Title: Trypanosoma brucei Tb927.4.2070 – antigenic protein, putative

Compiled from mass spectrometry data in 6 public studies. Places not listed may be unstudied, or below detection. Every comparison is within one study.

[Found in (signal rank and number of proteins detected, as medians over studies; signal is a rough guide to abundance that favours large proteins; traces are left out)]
- bloodstream form; #110 of 3900 (1 study)
- cultured cells; #140 of 3700 (4 studies, 68 to 260)

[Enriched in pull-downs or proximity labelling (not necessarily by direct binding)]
- ALPH1-TurboID (endogenous) vs parental cells without TurboID [streptavidin pull-downs from procyclic Trypanosoma brucei cells]: quantified only in ALPH1 endogenous (n=2)